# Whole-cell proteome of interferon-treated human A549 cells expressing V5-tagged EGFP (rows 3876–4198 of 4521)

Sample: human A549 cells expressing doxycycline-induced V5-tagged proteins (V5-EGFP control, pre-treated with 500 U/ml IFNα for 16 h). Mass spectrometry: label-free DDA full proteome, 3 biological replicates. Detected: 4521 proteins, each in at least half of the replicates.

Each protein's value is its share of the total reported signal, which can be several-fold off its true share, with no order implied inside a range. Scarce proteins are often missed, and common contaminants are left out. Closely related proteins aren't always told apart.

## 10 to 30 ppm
gene,description
AAK1,AP2-associated protein kinase 1
AARS2,"Alanine--tRNA ligase, mitochondrial"
ACADS,"Short-chain specific acyl-CoA dehydrogenase, mitochondrial"
ACSS2,"Acetyl-coenzyme A synthetase, cytoplasmic"
ADAM9,Disintegrin and metalloproteinase domain-containing protein 9
ADGRE5,Adhesion G protein-coupled receptor E5
ADH6,Alcohol dehydrogenase 6
AFTPH,Aftiphilin
AKAP10,"A-kinase anchor protein 10, mitochondrial"
ALDH1A3,Retinaldehyde dehydrogenase 3
ALG3,"Dol-P-Man:Man(5)GlcNAc(2)-PP-Dol alpha-1,3-mannosyltransferase"
APOBEC3C,DNA dC->dU-editing enzyme APOBEC-3C
APPL1,DCC-interacting protein 13-alpha
APTX,Aprataxin
ARAP1,"Arf-GAP with Rho-GAP domain, ANK repeat and PH domain-containing protein 1"
ARHGAP5,Rho GTPase-activating protein 5
ARHGEF18,Rho guanine nucleotide exchange factor 18
ARHGEF2,Rho guanine nucleotide exchange factor 2
ARIH2,E3 ubiquitin-protein ligase ARIH2
ARMC10,Armadillo repeat-containing protein 10
ARMCX3,Armadillo repeat-containing X-linked protein 3
ASRGL1,Isoaspartyl peptidase/L-asparaginase
ATG101,Autophagy-related protein 101
ATG16L1,Autophagy-related protein 16-1
ATP6V0A2,V-type proton ATPase 116 kDa subunit a 2
AURKA,Aurora kinase A
BABAM2,BRISC and BRCA1-A complex member 2
BCKDHA,"2-oxoisovalerate dehydrogenase subunit alpha, mitochondrial"
BCL9L,B-cell CLL/lymphoma 9-like protein
BCS1L,Mitochondrial chaperone BCS1
BET1L,BET1-like protein
BLOC1S5,Biogenesis of lysosome-related organelles complex 1 subunit 5
BOD1,Biorientation of chromosomes in cell division protein 1
BOD1L1,Biorientation of chromosomes in cell division protein 1-like 1
BTAF1,TATA-binding protein-associated factor 172
C1GALT1,Glycoprotein-N-acetylgalactosamine 3-beta-galactosyltransferase 1
C1orf174,UPF0688 protein C1orf174
C6orf120,UPF0669 protein C6orf120
CADM1,Cell adhesion molecule 1
CAMK1D,Calcium/calmodulin-dependent protein kinase type 1D
CAMSAP1,Calmodulin-regulated spectrin-associated protein 1
CASP6,Caspase-6
CASP9,Caspase-9
CCDC50,Coiled-coil domain-containing protein 50
CCDC91,Coiled-coil domain-containing protein 91
CCPG1,Cell cycle progression protein 1
CDCA5,Sororin
CDK5RAP2,CDK5 regulatory subunit-associated protein 2
CDKN2AIP,CDKN2A-interacting protein
CENPS,Centromere protein S
CEP97,Centrosomal protein of 97 kDa
CHUK,Inhibitor of nuclear factor kappa-B kinase subunit alpha
CIAO3,Cytosolic iron-sulfur assembly component 3
CKAP2,Cytoskeleton-associated protein 2
CLIP2,CAP-Gly domain-containing linker protein 2
CLTCL1,Clathrin heavy chain 2
COL18A1,Collagen alpha-1(XVIII) chain
COX11,"Cytochrome c oxidase assembly protein COX11, mitochondrial"
CSNK1G1,Casein kinase I isoform gamma-1
CTH,Cystathionine gamma-lyase
CTSS,Cathepsin S
CYTH2/CYTH3,Cytohesin-2
DBT,"Lipoamide acyltransferase component of branched-chain alpha-keto acid dehydrogenase complex, mitochondrial"
DCAF1,DDB1- and CUL4-associated factor 1
DDX10,Probable ATP-dependent RNA helicase DDX10
DDX31,ATP-dependent DNA helicase DDX31
DDX3Y,ATP-dependent RNA helicase DDX3Y
DDX49,Probable ATP-dependent RNA helicase DDX49
DDX60L,Probable ATP-dependent RNA helicase DDX60-like
DNAJC21,DnaJ homolog subfamily C member 21
DNLZ,DNL-type zinc finger protein
DOCK5,Dedicator of cytokinesis protein 5
DOCK7,Dedicator of cytokinesis protein 7
DPH2,2-(3-amino-3-carboxypropyl)histidine synthase subunit 2
EIF4EBP2,Eukaryotic translation initiation factor 4E-binding protein 2
EML1,Echinoderm microtubule-associated protein-like 1
EP400,E1A-binding protein p400
EPB41,Protein 4.1
ERAP1,Endoplasmic reticulum aminopeptidase 1
ERCC4,DNA repair endonuclease XPF
ERICH5,Glutamate-rich protein 5
ESRRA,Steroid hormone receptor ERR1
EXOG,"Nuclease EXOG, mitochondrial"
FA2H,Fatty acid 2-hydroxylase
FAM118B,Protein FAM118B
FAM120C,Constitutive coactivator of PPAR-gamma-like protein 2
FAM177A1,Protein FAM177A1
FAM20B,Glycosaminoglycan xylosylkinase
FEZ2,Fasciculation and elongation protein zeta-2
FIGNL1,Fidgetin-like protein 1
FLVCR1,Choline/ethanolamine transporter FLVCR1
FNBP1L,Formin-binding protein 1-like
FNBP4,Formin-binding protein 4
FOCAD,Focadhesin
FSAF1,40S small subunit processome assembly factor 1
GALNT4,Polypeptide N-acetylgalactosaminyltransferase 4
GCNT3,"Beta-1,3-galactosyl-O-glycosyl-glycoprotein beta-1,6-N-acetylglucosaminyltransferase 3"
GFER,FAD-linked sulfhydryl oxidase ALR
GGA1,ADP-ribosylation factor-binding protein GGA1
GGA3,ADP-ribosylation factor-binding protein GGA3
GIGYF1,GRB10-interacting GYF protein 1
GNAQ,Guanine nucleotide-binding protein G(q) subunit alpha
GNB4,Guanine nucleotide-binding protein subunit beta-4
GNPDA2,Glucosamine-6-phosphate deaminase 2
GPATCH1,G patch domain-containing protein 1
GPX2,Glutathione peroxidase 2
GTF2B,Transcription initiation factor IIB
GTF3C2,General transcription factor 3C polypeptide 2
GUSB,Beta-glucuronidase
HAUS4,HAUS augmin-like complex subunit 4
HAX1,HCLS1-associated protein X-1
HEATR6,HEAT repeat-containing protein 6
HIRIP3,HIRA-interacting protein 3
HPF1,Histone PARylation factor 1
HTRA1,Serine protease HTRA1
HTRA2,"Serine protease HTRA2, mitochondrial"
IFT74,Intraflagellar transport protein 74 homolog
IGF1R,Insulin-like growth factor 1 receptor
IGSF3,Immunoglobulin superfamily member 3
INCENP,Inner centromere protein
INTS6,Integrator complex subunit 6
IRAK1,Interleukin-1 receptor-associated kinase 1
IRF2BPL,Probable E3 ubiquitin-protein ligase IRF2BPL
IRF9,Interferon regulatory factor 9
ISCA2,"Iron-sulfur cluster assembly 2 homolog, mitochondrial"
ITSN1,Intersectin-1
IVNS1ABP,Influenza virus NS1A-binding protein
KCNAB2,Voltage-gated potassium channel subunit beta-2
KCTD15,BTB/POZ domain-containing protein KCTD15
KCTD5,BTB/POZ domain-containing protein KCTD5
KIF22,Kinesin-like protein KIF22
KIF2C,Kinesin-like protein KIF2C
KIN,DNA/RNA-binding protein KIN17
LAMTOR4,Ragulator complex protein LAMTOR4
LRRC8A,Volume-regulated anion channel subunit LRRC8A
LSM14B,Protein LSM14 homolog B
LTV1,Protein LTV1 homolog
MAD1L1,Mitotic spindle assembly checkpoint protein MAD1
MAGED1,Melanoma-associated antigen D1
MANBAL,Protein MANBAL
MAP4K4,Mitogen-activated protein kinase kinase kinase kinase 4
MCRIP2,MAPK regulated corepressor interacting protein 2
MDC1,Mediator of DNA damage checkpoint protein 1
MEA1,Male-enhanced antigen 1
MECP2,Methyl-CpG-binding protein 2
MFN2,Mitofusin-2
MIF4GD,MIF4G domain-containing protein
MKRN2,E3 ubiquitin-protein ligase makorin-2
MORC2,ATPase MORC2
MOSPD2,Motile sperm domain-containing protein 2
MPDZ,Multiple PDZ domain protein
MSH3,DNA mismatch repair protein Msh3
MTA3,Metastasis-associated protein MTA3
MTERF3,"Transcription termination factor 3, mitochondrial"
MTRR,Methionine synthase reductase
MUL1,Mitochondrial ubiquitin ligase activator of NFKB 1
MZT2B,Mitotic-spindle organizing protein 2B
NACC1,Nucleus accumbens-associated protein 1
NCAPH2,Condensin-2 complex subunit H2
NCOA3,Nuclear receptor coactivator 3
NDUFB8,"NADH dehydrogenase [ubiquinone] 1 beta subcomplex subunit 8, mitochondrial"
NECAP1,Adaptin ear-binding coat-associated protein 1
NECTIN3,Nectin-3
NEDD1,Protein NEDD1
NEDD4L,E3 ubiquitin-protein ligase NEDD4-like
NHEJ1,Non-homologous end-joining factor 1
NR2C2AP,Nuclear receptor 2C2-associated protein
NSD3,Histone-lysine N-methyltransferase NSD3
NSUN5,28S rRNA (cytosine-C(5))-methyltransferase
NTAQ1,Protein N-terminal glutamine amidohydrolase
NUDT15,Nucleotide triphosphate diphosphatase NUDT15
NUDT16L1,Tudor-interacting repair regulator protein
NUP42,Nucleoporin NUP42
OCLN,Occludin
OPA3,Optic atrophy 3 protein
OTUD7B,OTU domain-containing protein 7B
OTULIN,Ubiquitin thioesterase otulin
PACSIN3,Protein kinase C and casein kinase substrate in neurons protein 3
PARVB,Beta-parvin
PCDH9,Protocadherin-9
PCF11,Pre-mRNA cleavage complex 2 protein Pcf11
PEX14,Peroxisomal membrane protein PEX14
PEX5,Peroxisomal targeting signal 1 receptor
PHC3,Polyhomeotic-like protein 3
PHF14,PHD finger protein 14
PIK3C3,Phosphatidylinositol 3-kinase catalytic subunit type 3
PKP2,Plakophilin-2
PLAU,Urokinase-type plasminogen activator
PLBD2,Putative phospholipase B-like 2
POP4,Ribonuclease P protein subunit p29
PPP1R12C,Protein phosphatase 1 regulatory subunit 12C
PPP1R18,Phostensin
PPWD1,Peptidylprolyl isomerase domain and WD repeat-containing protein 1
PSEN1,Presenilin-1
PTPRJ,Receptor-type tyrosine-protein phosphatase eta
PTS,6-pyruvoyl tetrahydrobiopterin synthase
PYCARD,Apoptosis-associated speck-like protein containing a CARD
Q6ZSR9,Uncharacterized protein FLJ45252
QRSL1,"Glutamyl-tRNA(Gln) amidotransferase subunit A, mitochondrial"
QSER1,Glutamine and serine-rich protein 1
QSOX2,Sulfhydryl oxidase 2
RAB4A,Ras-related protein Rab-4A
RABEP1,Rab GTPase-binding effector protein 1
RB1,Retinoblastoma-associated protein
RBKS,Ribokinase
RBM19,Probable RNA-binding protein 19
RBM33,RNA-binding protein 33
RBM38/RBM24,RNA-binding protein 38
RIN1,Ras and Rab interactor 1
RNF13,E3 ubiquitin-protein ligase RNF13
RNF149,E3 ubiquitin-protein ligase RNF149
RNF170,E3 ubiquitin-protein ligase RNF170
RPP25,Ribonuclease P protein subunit p25
RSRC2,Arginine/serine-rich coiled-coil protein 2
SCPEP1,Retinoid-inducible serine carboxypeptidase
SDAD1,Protein SDA1 homolog
SELENOI,Ethanolaminephosphotransferase 1
SELENOS,Selenoprotein S
SHCBP1,SHC SH2 domain-binding protein 1
SHOC2,Leucine-rich repeat protein SHOC-2
SHPK,Sedoheptulokinase
SIRT3,"NAD-dependent protein deacetylase sirtuin-3, mitochondrial"
SIRT5,"NAD-dependent protein deacylase sirtuin-5, mitochondrial"
SLBP,Histone RNA hairpin-binding protein
SLC15A4,Solute carrier family 15 member 4
SLC25A4,ADP/ATP translocase 1
SLC44A1,Choline transporter-like protein 1
SLC4A7,Sodium bicarbonate cotransporter 3
SLX9,Ribosome biogenesis protein SLX9 homolog
SMARCA2,SWI/SNF-related matrix-associated actin-dependent regulator of chromatin subfamily A member 2
SMARCAD1,SWI/SNF-related matrix-associated actin-dependent regulator of chromatin subfamily A containing DEAD/H box 1
SMG8,Nonsense-mediated mRNA decay factor SMG8
SMYD3,Histone-lysine N-methyltransferase SMYD3
SPEN,Msx2-interacting protein
SPOUT1,28S rRNA (uridine-N(3))-methyltransferase
SPRYD4,SPRY domain-containing protein 4
STAMBPL1,AMSH-like protease
STK3,Serine/threonine-protein kinase 3
STX17,Syntaxin-17
STX3,Syntaxin-3
STX6,Syntaxin-6
SUZ12,Polycomb protein SUZ12
SYNJ2,Synaptojanin-2
TAB1,TGF-beta-activated kinase 1 and MAP3K7-binding protein 1
TBC1D22A,TBC1 domain family member 22A
TBC1D9B,TBC1 domain family member 9B
THADA,tRNA (32-2'-O)-methyltransferase regulator THADA
THAP11,THAP domain-containing protein 11
TIMM10B,Mitochondrial import inner membrane translocase subunit Tim10 B
TLCD1,TLC domain-containing protein 1
TLE3,Transducin-like enhancer protein 3
TLE5,TLE family member 5
TMT1B,Thiol S-methyltransferase TMT1B
TNFRSF10A,Tumor necrosis factor receptor superfamily member 10A
TNS4,Tensin-4
TPBG,Trophoblast glycoprotein
TRAPPC2L,Trafficking protein particle complex subunit 2-like protein
TRAPPC4,Trafficking protein particle complex subunit 4
TRIO,Triple functional domain protein
TRIP4,Activating signal cointegrator 1
TRMT11,tRNA (guanine(10)-N(2))-methyltransferase TRMT11
TRMT5,tRNA (guanine(37)-N(1))-methyltransferase
TSKU,Tsukushi
TSPYL1,Testis-specific Y-encoded-like protein 1
TTC33,Tetratricopeptide repeat protein 33
TTC38,Tetratricopeptide repeat protein 38
TTF2,Transcription termination factor 2
TUT7,Terminal uridylyltransferase 7
TXNL4A,Thioredoxin-like protein 4A
UAP1L1,UDP-N-acetylhexosamine pyrophosphorylase-like protein 1
UBIAD1,UbiA prenyltransferase domain-containing protein 1
UBR5,E3 ubiquitin-protein ligase UBR5
UHRF2,E3 ubiquitin-protein ligase UHRF2
UPF3B,Regulator of nonsense transcripts 3B
UPP1,Uridine phosphorylase 1
USP22/USP27X,Ubiquitin carboxyl-terminal hydrolase 22
VCPIP1,Deubiquitinating protein VCPIP1
VEZT,Vezatin
VRK2,Serine/threonine-protein kinase VRK2
VWA8,von Willebrand factor A domain-containing protein 8
WASHC3,WASH complex subunit 3
WASHC4,WASH complex subunit 4
YES1,Tyrosine-protein kinase Yes
YIF1B,Protein YIF1B
YIPF6,Protein YIPF6
YRDC,Threonylcarbamoyl-AMP synthase
ZBTB11,Zinc finger and BTB domain-containing protein 11
ZC3H7A,Zinc finger CCCH domain-containing protein 7A
ZNF185,Zinc finger protein 185
ZNHIT2,Zinc finger HIT domain-containing protein 2
ZNRF2,E3 ubiquitin-protein ligase ZNRF2

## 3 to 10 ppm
gene_name,protein
ABCB10,"ATP-binding cassette sub-family B member 10, mitochondrial"
ABCC11,ATP-binding cassette sub-family C member 11
AKT1,RAC-alpha serine/threonine-protein kinase
AMFR,E3 ubiquitin-protein ligase AMFR
ANKRD17,Ankyrin repeat domain-containing protein 17
ARFGEF1,Brefeldin A-inhibited guanine nucleotide-exchange protein 1
CAMLG,Guided entry of tail-anchored proteins factor CAMLG
CDC40,Pre-mRNA-processing factor 17
CHAF1A,Chromatin assembly factor 1 subunit A
DDX28,Probable ATP-dependent RNA helicase DDX28
DLG5,Disks large homolog 5
FGD6,"FYVE, RhoGEF and PH domain-containing protein 6"
GCDH,"Glutaryl-CoA dehydrogenase, mitochondrial"
GPATCH8,G patch domain-containing protein 8
HACL1,2-hydroxyacyl-CoA lyase 1
IL6ST,Interleukin-6 receptor subunit beta
INTS5,Integrator complex subunit 5
MIEF1,Mitochondrial ribosome and complex I assembly factor AltMIEF1
MTMR6,"Phosphatidylinositol-3,5-bisphosphate 3-phosphatase MTMR6"
MVB12A,Multivesicular body subunit 12A
MVD,Diphosphomevalonate decarboxylase
NFYC,Nuclear transcription factor Y subunit gamma
NIPSNAP3A,Protein NipSnap homolog 3A
NUDT2,Bis(5'-nucleosyl)-tetraphosphatase [asymmetrical]
PIK3C2A,Phosphatidylinositol 4-phosphate 3-kinase C2 domain-containing subunit alpha
PPP1R13L,RelA-associated inhibitor
PSMG4,Proteasome assembly chaperone 4
RAB24,Ras-related protein Rab-24
SRBD1,S1 RNA-binding domain-containing protein 1
TMEM115,Transmembrane protein 115
USP19,Ubiquitin carboxyl-terminal hydrolase 19
VPS26B,Vacuolar protein sorting-associated protein 26B